lamB1, Maltoporin 1, Yersinia pestis [Q8ZAS9]

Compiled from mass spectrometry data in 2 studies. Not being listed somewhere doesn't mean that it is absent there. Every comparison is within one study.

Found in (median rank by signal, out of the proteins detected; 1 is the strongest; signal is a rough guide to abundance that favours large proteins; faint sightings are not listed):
flea proventriculus (Yersinia pestis with Xenopsylla cheopis) | rank 17 of 1300 (1 study)
cultured cells | rank 520 of 1600 (1 study)

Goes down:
Yersinia pestis KIM10+ grown in LB broth at 37 °C to mid-exponential phase; hdfR deletion vs wild type, grown at 37 °C: 2.3× (n=5)